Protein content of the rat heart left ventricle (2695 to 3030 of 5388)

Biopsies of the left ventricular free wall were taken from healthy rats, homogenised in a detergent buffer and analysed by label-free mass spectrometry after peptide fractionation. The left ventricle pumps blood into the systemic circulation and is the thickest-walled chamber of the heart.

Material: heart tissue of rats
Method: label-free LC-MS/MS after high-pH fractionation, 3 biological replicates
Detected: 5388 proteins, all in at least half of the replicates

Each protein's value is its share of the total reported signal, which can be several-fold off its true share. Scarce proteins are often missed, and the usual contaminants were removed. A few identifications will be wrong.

apolipoprotein B mRNA editing enzyme, catalytic polypeptide-like 2 (Apobec2): 14 ppm; BRISC and BRCA1-A complex member 2 (Babam2): 14 ppm; Uncharacterized protein (Magp-36): 14 ppm; MYG1 exonuclease (Myg1): 14 ppm; Copine-1 (Cpne1): 14 ppm; Tubulin-specific chaperone E (Tbce): 14 ppm; Protein phosphatase methylesterase 1 (Ppme1): 14 ppm; nicotinamide nucleotide adenylyltransferase 3 (Nmnat3): 14 ppm; insulin-like growth factor binding protein 7 (Igfbp7): 14 ppm; complement factor H-related 1 (Cfhr1): 14 ppm; N-acyl phosphatidylethanolamine phospholipase D (Napepld): 14 ppm; component of oligomeric golgi complex 3 (Cog3): 14 ppm.
mitochondrial ribosomal protein L20 (Mrpl20): 14 ppm; protein tyrosine phosphatase, non-receptor type 23 (Ptpn23): 14 ppm; component of oligomeric golgi complex 2 (Cog2): 14 ppm; interferon gamma induced GTPase (Igtp): 14 ppm; cyclin Y (Ccny): 14 ppm; chitinase domain-containing protein 1-like (Chid1): 14 ppm; asparaginyl-tRNA synthetase 2 (mitochondrial)(putative) (Nars2): 14 ppm; WD repeat domain 24 (Wdr24): 14 ppm; mitochondrial ribosomal protein S11 (Mrps11): 14 ppm; ADP-ribose pyrophosphatase, mitochondrial (Nudt9): 14 ppm; Arginine-hydroxylase NDUFAF5, mitochondrial (Ndufaf5): 14 ppm; Synaptobrevin homolog YKT6 (Ykt6): 13 ppm.
polymerase (DNA directed), beta (Polb): 13 ppm; golgin A5 (Golga5): 13 ppm; serrate RNA effector molecule homolog (Arabidopsis) (Srrt): 13 ppm; methylthioadenosine phosphorylase (Mtap): 13 ppm; tetranectin-like (Clec3b): 13 ppm; guanine nucleotide binding protein (G protein), alpha 13 (Gna13): 13 ppm; family with sequence similarity 98, member B (Fam98b): 13 ppm; mitochondrial ribosomal protein S18A (Mrps18a): 13 ppm; aminolevulinate, delta-, synthase 1 (Alas1): 13 ppm; neuroplastin (Nptn): 13 ppm; Protein phosphatase 1 regulatory subunit 14C (Ppp1r14c): 13 ppm; Sec61 beta subunit (Sec61b): 13 ppm.
Proliferating cell nuclear antigen (Pcna): 13 ppm; Interferon-induced transmembrane protein 3 (ifitm3): 13 ppm; tryptophanyl tRNA synthetase 2 (mitochondrial) (Wars2): 13 ppm; SEC11 homolog A (S. cerevisiae) (Sec11a): 13 ppm; charged multivesicular body protein 2A (Chmp2a): 13 ppm; dehydrogenase/reductase (SDR family) member 7B (Dhrs7b): 13 ppm; DIP2 disco-interacting protein 2 homolog B (Drosophila) (Dip2b): 13 ppm; Mannose-1-phosphate guanylyltransferase regulatory subunit alpha (Gmppa): 13 ppm; OTU domain containing 6B (Otud6b): 13 ppm; COMM domain-containing protein 3 (Commd3): 13 ppm; golgi associated, gamma adaptin ear containing, ARF binding protein 1 (Gga1): 13 ppm; protein kinase, AMP-activated, beta 2 non-catalytic subunit (Prkab2): 13 ppm.
Inositol-3-phosphate synthase 1 (Isyna1): 13 ppm; WW domain binding protein 2 (Wbp2): 13 ppm; Acireductone dioxygenase (Adi1): 13 ppm; small EDRK-rich factor 2 (Serf2): 13 ppm; kinesin family member 13A (Kif13a): 13 ppm; Protein DEK (Dek): 13 ppm; Proteasome inhibitor PI31 subunit (Psmf1): 13 ppm; Rho family-interacting cell polarization regulator 1 (Ripor1): 13 ppm; coatomer protein complex, subunit epsilon (Cope): 13 ppm; mitochondrial E3 ubiquitin protein ligase 1 (Mul1): 13 ppm; similar to RIKEN cDNA 1110007C09 (Card19): 13 ppm; profilin-2-like (ENSRNOG00000045730): 13 ppm.
protein kinase, cGMP-dependent, type 1 (Prkg1): 13 ppm; abhydrolase domain containing 10 (Abhd10): 13 ppm; nuclear factor I/B (Nfib): 13 ppm; adiponectin, C1Q and collagen domain containing (Adipoq): 13 ppm; transmembrane anterior posterior transformation 1 (Tapt1): 13 ppm; phosphodiesterase 5A, cGMP-specific (Pde5a): 13 ppm; Hsp90 co-chaperone Cdc37-like 1 (Cdc37l1): 13 ppm; myosin XVIIIb (Myo18b): 13 ppm; microtubule associated monooxygenase, calponin and LIM domain containing 3 (Mical3): 13 ppm; Large ribosomal subunit protein mL64 (Gadd45gip1): 13 ppm; microtubule-associated protein 1S (Map1s): 13 ppm; MOB family member 4, phocein (Mob4): 13 ppm.
lectin, galactoside-binding, soluble, 3 binding protein (Lgals3bp): 13 ppm; argininosuccinate lyase (Asl): 13 ppm; Mitogen-activated protein kinase 12 (Mapk12): 13 ppm; thrombomodulin (Thbd): 13 ppm; protein tyrosine phosphatase, receptor type, M (Ptprm): 13 ppm; 5'-AMP-activated protein kinase catalytic subunit alpha-1 (Prkaa1): 13 ppm; COMM domain containing 9 (Commd9): 13 ppm; gamma-glutamyl cyclotransferase (Ggct): 13 ppm; ubiquitin-conjugating enzyme E2 variant 2 (Ube2v2): 13 ppm; RAB GTPase activating protein 1-like (Rabgap1l): 13 ppm; General transcription factor II-I (Gtf2i): 13 ppm; pyridoxal-dependent decarboxylase domain containing 1 (Pdxdc1): 13 ppm.
nuclear receptor binding protein 2 (Nrbp2): 13 ppm; syntaxin 6 (Stx6): 13 ppm; smu-1 suppressor of mec-8 and unc-52 homolog (C. elegans) (Smu1): 13 ppm; BRO1 domain and CAAX motif containing (Brox): 13 ppm; AFG3(ATPase family gene 3)-like 1 (S. cerevisiae) (Afg3l1): 13 ppm; LSM2 homolog, U6 small nuclear RNA associated (S. cerevisiae) (Lsm2): 13 ppm; autophagy related 7 (Atg7): 13 ppm; family with sequence similarity 21, member C (Washc2c): 13 ppm; thiamine triphosphatase (Thtpa): 13 ppm; Galectin-3 (Lgals3): 13 ppm; transmembrane 9 superfamily member 3 (Tm9sf3): 13 ppm; cutA divalent cation tolerance homolog (E. coli) (Cuta): 13 ppm.
ADAM metallopeptidase domain 10 (Adam10): 13 ppm; adaptor-related protein complex 3, mu 1 subunit (Ap3m1): 13 ppm; aldehyde dehydrogenase 3 family, member A1 (Aldh3a1): 13 ppm; lamin B receptor (Lbr): 13 ppm; similar to RIKEN cDNA 2310022B05 (RGD1559896): 13 ppm; late endosomal/lysosomal adaptor, MAPK and MTOR activator 5 (Lamtor5): 13 ppm; GPRIN family member 3 (Gprin3): 13 ppm; Rho guanine nucleotide exchange factor (GEF) 12 (Arhgef12): 13 ppm; NOP56 ribonucleoprotein (Nop56): 13 ppm; glucosidase, alpha, acid (Gaa): 13 ppm; transformer 2 beta homolog (Drosophila) (Tra2b): 13 ppm; RNA binding motif protein 38 (Rbm38): 13 ppm.
dishevelled associated activator of morphogenesis 1 (Daam1): 12 ppm; Ras-related GTP binding C (Rragc): 12 ppm; Collagen alpha-1(I) chain (Col1a1): 12 ppm; Exocyst complex component 5 (Exoc5): 12 ppm; kinesin family member 1B (Cort): 12 ppm; Na(+)/H(+) exchange regulatory cofactor NHE-RF1 (Nherf1): 12 ppm; endoglin (Eng): 12 ppm; protein tyrosine phosphatase, non-receptor type 6 (Ptpn6): 12 ppm; IQ motif containing GTPase activating protein 2 (Iqgap2): 12 ppm; SRSF protein kinase 3 (Srpk3): 12 ppm; abl-interactor 1 (Abi1): 12 ppm; programmed cell death 10 (Pdcd10): 12 ppm.
epilepsy, progressive myoclonus type 2A (Epm2a): 12 ppm; mitochondrial ribosomal protein S14 (Mrps14): 12 ppm; telomerase associated protein 1 (Tep1): 12 ppm; Regulator of G-protein signaling 10 (Rgs10): 12 ppm, seen in 2 of 3; VPS35 endosomal protein-sorting factor-like (Vps35l): 12 ppm; Sm protein F-like (Lsm6): 12 ppm; vacuolar protein sorting 11 homolog (S. cerevisiae) (Vps11): 12 ppm; WD repeat domain 37 (Wdr37): 12 ppm; membrane-associated ring finger (C3HC4) 5 ("SEPT6"): 12 ppm; phosphoribosyl pyrophosphate synthetase-associated protein 1 (Prpsap1): 12 ppm; flotillin 1 (Flot1): 12 ppm; diphosphoinositol pentakisphosphate kinase 2 (Ppip5k2): 12 ppm.
trafficking protein particle complex 4 (Trappc4): 12 ppm; nuclear factor I/C (Nfic): 12 ppm; epidermal growth factor receptor (Egfr): 12 ppm; Microtubule-associated tumor suppressor 1 homolog (Mtus1): 12 ppm; Cardiac-enriched FHL2-interacting protein (CEFIP): 12 ppm; SH3 and multiple ankyrin repeat domains 3 (Shank3): 12 ppm; solute carrier family 25 (mitochondrial carrier, phosphate carrier), member 24 (Slc25a24): 12 ppm; CUGBP, Elav-like family member 1 (Celf1): 12 ppm; golgi associated, gamma adaptin ear containing, ARF binding protein 2 (Gga2): 12 ppm; Cleavage and polyadenylation specificity factor subunit 5 (Nudt21): 12 ppm; Paraspeckle component 1 (Pspc1): 12 ppm; topoisomerase (DNA) III beta (Top3b): 12 ppm.
phosphodiesterase 2A, cGMP-stimulated (Pde2a): 12 ppm; Succinate dehydrogenase assembly factor 3, mitochondrial (Sdhaf3): 12 ppm; myelin expression factor 2 (Myef2): 12 ppm; ubiquitin-conjugating enzyme E2R 2 (Ube2r2): 12 ppm; ubiquitin-conjugating enzyme E2I (Ube2i): 12 ppm; dystrophia myotonica-protein kinase (Dmpk): 12 ppm; mesoderm development candidate 2 (Mesdc2): 12 ppm; metaxin 3 (Mtx3): 12 ppm; DnaJ (Hsp40) homolog, subfamily C, member 9 (Dnajc9): 12 ppm; dynactin 6 (Dctn6): 12 ppm; tensin like C1 domain containing phosphatase (tensin 2) (Tns2): 12 ppm; bridging integrator 2 (Bin2): 12 ppm.
eukaryotic translation elongation factor 1 epsilon 1 (Eef1e1): 12 ppm; Transmembrane emp24 domain-containing protein 2 (Tmed2): 12 ppm; translocase of inner mitochondrial membrane 10 homolog B (Timm10b): 12 ppm; vacuolar protein sorting 28 homolog (S. cerevisiae) (Vps28): 12 ppm; trafficking protein particle complex 12 (Trappc12): 12 ppm; Tia1 cytotoxic granule-associated RNA binding protein-like 1 (Tial1): 12 ppm; family with sequence similarity 49, member A (Fam49a): 12 ppm; intersectin 1 (SH3 domain protein) (Itsn1): 12 ppm; Actin-histidine N-methyltransferase (Setd3): 12 ppm; solute carrier family 4 (anion exchanger), member 3 (Slc4a3): 12 ppm; protein kinase N2 (Pkn2): 12 ppm; FK506 binding protein 10 (Fkbp10): 12 ppm.
paraoxonase 2 (Pon2): 12 ppm; signal transducing adaptor molecule (SH3 domain and ITAM motif) 1 (Stam): 12 ppm; zinc finger protein 207 (Zfp207): 12 ppm; Receptor expression-enhancing protein 6 (Reep6): 12 ppm; carbonic anhydrase 4 (Car4): 12 ppm; trafficking protein particle complex 10 (Trappc10): 12 ppm; La ribonucleoprotein domain family, member 1 (Larp1): 12 ppm; dedicator of cytokinesis 9 (Dock9): 12 ppm; v-rel avian reticuloendotheliosis viral oncogene homolog A (Rela): 12 ppm; synapse associated protein 1 (Syap1): 12 ppm; ectonucleoside triphosphate diphosphohydrolase 2 (Entpd2): 12 ppm; family with sequence similarity 45, member A (Fam45a): 12 ppm.
BAR/IMD domain-containing adapter protein 2 (Baiap2): 12 ppm; ubiquitin protein ligase E3 component n-recognin 3 (Ubr3): 12 ppm; staufen double-stranded RNA binding protein 1 (Stau1): 12 ppm; synaptopodin (Synpo): 12 ppm; Cdc42 effector protein 1 (Cdc42ep1): 12 ppm; adaptor-related protein complex 1, sigma 2 subunit (Ap1s2): 12 ppm; Nucleolar RNA helicase 2 (Ddx21): 12 ppm; fibrillarin (Fbl): 12 ppm; versican (Vcan): 12 ppm; tumor protein p63 regulated 1-like (Tprg1l): 12 ppm; metastasis associated 1 (Mta1): 12 ppm; A kinase (PRKA) anchor protein 13 (Akap13): 11 ppm.
ankyrin repeat domain 17 (Ankrd17): 11 ppm; Uncharacterized protein (ENSRNOG00000046592): 11 ppm; Huntingtin interacting protein K (Hypk): 11 ppm; ubiquitin carboxyl-terminal hydrolase L5 (Uchl5): 11 ppm; golgi integral membrane protein 4 (Golim4): 11 ppm; fructosamine 3 kinase (Fn3k): 11 ppm; LSM4 homolog, U6 small nuclear RNA associated (S. cerevisiae) (Lsm4): 11 ppm; N-acetylglucosamine kinase (Nagk): 11 ppm; Leucine-rich repeat-containing protein 57 (Lrrc57): 11 ppm; Rho GTPase activating protein 18 (Arhgap18): 11 ppm; coronin 7 (Coro7): 11 ppm; actin-binding LIM protein 1 (Ablim1): 11 ppm.
Serine/arginine-rich splicing factor 6 (Srsf6): 11 ppm; phosphoenolpyruvate carboxykinase 2 (mitochondrial) (Pck2): 11 ppm; ryanodine receptor 1 (skeletal) (Ryr1): 11 ppm; Serine/threonine-protein kinase N1 (Pkn1): 11 ppm; Glutathione S-transferase A6 (Gsta6): 11 ppm; collagen, type VI, alpha 6 (Col6a6): 11 ppm; NudC domain containing 2 (Nudcd2): 11 ppm; beta-gamma crystallin domain containing 3 (Crybg3): 11 ppm; histone deacetylase 2 (Hdac2): 11 ppm; Sec61 alpha 1 subunit (S. cerevisiae) (Sec61a1): 11 ppm; Translin-associated protein X (Tsnax): 11 ppm; SAM domain and HD domain, 1 (Samhd1): 11 ppm.
NADH dehydrogenase (ubiquinone) 1, subcomplex unknown, 1 (Ndufc1): 11 ppm; von Willebrand factor A domain-containing protein 1 (Vwa1): 11 ppm; signal sequence receptor, gamma (Ssr3): 11 ppm; NAD(P)H dehydrogenase, quinone 1 (Nqo1): 11 ppm; eukaryotic translation initiation factor 2B, subunit 3 (Eif2b3): 11 ppm; transcription elongation factor A (SII) 1 (Tcea1): 11 ppm; N-alpha-acetyltransferase 25, NatB auxiliary subunit (Naa25): 11 ppm; neural cell adhesion molecule 1 (Ncam1): 11 ppm; tripartite motif-containing 32 (Trim32): 11 ppm; Glutaredoxin-1 (Glrx): 11 ppm; adaptor-related protein complex 2, sigma 1 subunit (Ap2s1): 11 ppm; triadin (Trdn): 11 ppm.
EH domain binding protein 1 (Ehbp1): 11 ppm; complement factor I (Cfi): 11 ppm; calcium binding protein 39-like (Cab39l): 11 ppm; fat storage-inducing transmembrane protein 2 (Fitm2): 11 ppm; Keratin, type I cytoskeletal 19 (Krt19): 11 ppm; Ubiquitin-like-conjugating enzyme ATG3 (Atg3): 11 ppm; Chloride intracellular channel protein 2 (Clic2): 11 ppm; far upstream element (FUSE) binding protein 3 (Fubp3): 11 ppm; transmembrane emp24 protein transport domain containing 5 (Tmed5): 11 ppm; small ArfGAP 1 (Smap1): 11 ppm; myoferlin (Myof): 11 ppm; mitochondrial ribosomal protein L42 (Mrpl42): 11 ppm.
Collectin-12 (Colec12): 11 ppm; membrane associated guanylate kinase, WW and PDZ domain containing 3 (Magi3): 11 ppm; similar to lymphocyte antigen 6 complex, locus E ligand (Mydgf): 11 ppm; RAP1 GTPase activating protein 2 (Rap1gap2): 11 ppm; poly(rC) binding protein 3 (Pcbp3): 11 ppm; translocase of inner mitochondrial membrane 17 homolog A (yeast) (Timm17a): 11 ppm; Rho GTPase activating protein 35 (Arhgap35): 11 ppm; very low density lipoprotein receptor (Vldlr): 11 ppm; ABI family, member 3 (NESH) binding protein (Abi3bp): 11 ppm; exocyst complex component 7 (Exoc7): 11 ppm; glucosidase, beta, acid (Gba): 11 ppm; tubulin, beta 1 class VI (Tubb1): 11 ppm.
signal recognition particle 14 (Srp14): 11 ppm; EF-hand domain-containing protein D2 (Efhd2): 11 ppm; ectonucleotide pyrophosphatase/phosphodiesterase 1 (Enpp1): 11 ppm; yes-associated protein 1 (Yap1): 11 ppm; DnaJ homolog subfamily C member 5 (Dnajc5): 11 ppm; Immunoglobulin-binding protein 1 (Igbp1): 11 ppm; vacuolar protein sorting 4 homolog A (S. cerevisiae) (Vps4a): 11 ppm; charged multivesicular body protein 4B (Chmp4bl1): 11 ppm; Glycogen phosphorylase, liver form (Pygl): 11 ppm; golgi membrane protein 1 (Golm1): 11 ppm; phospholipase C, beta 3 (phosphatidylinositol-specific) (Plcb3): 11 ppm; FRY-like (Fryl): 11 ppm.
endonuclease domain containing 1 (Endod1): 11 ppm; FAST kinase domains 2 (Fastkd2): 11 ppm; mago-nashi homolog, proliferation-associated (Drosophila) (Magoh): 11 ppm; importin 4 (Ipo4): 11 ppm; exocyst complex component 4 (Exoc4): 11 ppm; alveolar soft part sarcoma chromosome region, candidate 1 (human) (Aspscr1): 11 ppm; Ubiquitin carboxyl-terminal hydrolase 28 (Usp28): 11 ppm; WAS protein family, member 2 (Wasf2): 11 ppm; Atypical kinase COQ8B, mitochondrial (Coq8b): 11 ppm; EGF-containing fibulin-like extracellular matrix protein 1 (Efemp1): 11 ppm; ferredoxin 1-like (Fdx1l): 11 ppm; retinoblastoma binding protein 9 (Rbbp9): 11 ppm.
peptidylprolyl isomerase H (cyclophilin H) (Ppih): 11 ppm; synuclein, gamma (Sncg): 11 ppm; renin binding protein (Renbp): 11 ppm; Exocyst complex component 8 (Exoc8): 11 ppm; DnaJ (Hsp40) homolog, subfamily B, member 2 (Dnajb2): 11 ppm; WD repeat domain 44 (Wdr44): 11 ppm; SUB1 homolog (S. cerevisiae) (Sub1): 11 ppm; hypothetical protein LOC502894 (LOC502894): 11 ppm; Serine/threonine-protein phosphatase PP1-gamma catalytic subunit (Ppp1cc): 11 ppm; prion protein (Prnp): 11 ppm; Guanine nucleotide-binding protein G(I)/G(S)/G(O) subunit gamma-11 (Gng11): 11 ppm; CD163 molecule (Cd163): 11 ppm.
Fibroblast growth factor 12 (Fgf12/Fgf14): 11 ppm, seen in 2 of 3; nuclear factor of kappa light polypeptide gene enhancer in B-cells 2, p49/p100 (Nfkb2): 11 ppm; DEAD (Asp-Glu-Ala-Asp) box helicase 42 (Ddx42): 11 ppm; eukaryotic translation initiation factor 4E binding protein 1 (Eif4ebp1): 11 ppm; Rab interacting lysosomal protein-like 1 (Rilpl1): 11 ppm; ariadne RBR E3 ubiquitin protein ligase 2 (Arih2): 11 ppm; retinoblastoma binding protein 6 (Rbbp6): 10 ppm, seen in 2 of 3; Coiled-coil domain-containing protein 91 (Ccdc91): 10 ppm; SEC62 homolog (S. cerevisiae) (Sec62): 10 ppm; PC4 and SFRS1 interacting protein 1 (Psip1): 10 ppm; family with sequence similarity 126, member A (Fam126a): 10 ppm; Son of sevenless homolog 1 (Drosophila) (Sos1): 10 ppm.
complement component 2 (C2), mRNA (C2): 10 ppm; myotubularin related protein 2 (Mtmr2): 10 ppm; diacylglycerol O-acyltransferase 1 (Dgat1): 10 ppm; signal transducing adaptor molecule (SH3 domain and ITAM motif) 2 (Stam2): 10 ppm; synapsin II (Syn2): 10 ppm; endothelial differentiation-related factor 1 (Edf1): 10 ppm; dedicator of cytokinesis 7 (Dock7): 10 ppm; GTPase IMAP family member 8 (Gimap8): 10 ppm; family with sequence similarity 175, member B (Fam175b): 10 ppm; family with sequence similarity 173, member A (Fam173a): 10 ppm; Ufm1-specific protease 2 (Ufsp2): 10 ppm; 6-phosphofructo-2-kinase/fructose-2,6-bisphosphatase 2 (Pfkfb2): 10 ppm.
TBC1 domain family, member 15 (Tbc1d15): 10 ppm; 5-nucleotidase domain containing 3 (Nt5dc3): 10 ppm; Peroxisomal membrane protein PEX14 (Pex14): 10 ppm; nucleoporin 205 (Nup205): 10 ppm; SLAIN motif family, member 2 (Slain2): 10 ppm; PRP40 pre-mRNA processing factor 40 homolog A (S. cerevisiae) (Prpf40a): 10 ppm; LYR motif containing 5 (Etfrf1): 10 ppm; Elongator complex protein 2 (Elp2): 10 ppm; peptidylprolyl isomerase (cyclophilin)-like 3 (Ppil3): 10 ppm; v-ral simian leukemia viral oncogene homolog B (Ralb): 10 ppm; nucleotide binding protein-like (Nubpl): 10 ppm; family with sequence similarity 96, member B (Fam96b): 10 ppm.
Alpha-ketoglutarate-dependent dioxygenase alkB homolog 3 (Alkbh3): 10 ppm; family with sequence similarity 114, member A1 (Fam114a1): 10 ppm; HCLS1 binding protein 3 (Hs1bp3): 10 ppm; protein O-fucosyltransferase 2 (Pofut2): 10 ppm; methylosome protein 50-like (ENSRNOG00000046022): 10 ppm; neural precursor cell expressed, developmentally down-regulated 4-like, E3 ubiquitin protein ligase (Nedd4l): 10 ppm; Translation initiation factor eIF2B subunit epsilon (Eif2b5): 10 ppm; SPRY domain-containing protein 7 (Spryd7): 10 ppm; vacuolar protein sorting 16 homolog (S. cerevisiae) (Vps16): 10 ppm; SPARC-like 1 (hevin) (Sparcl1): 10 ppm; phospholipase C, delta 3 (Plcd3): 10 ppm; ring-box 1, E3 ubiquitin protein ligase (Rbx1): 10 ppm.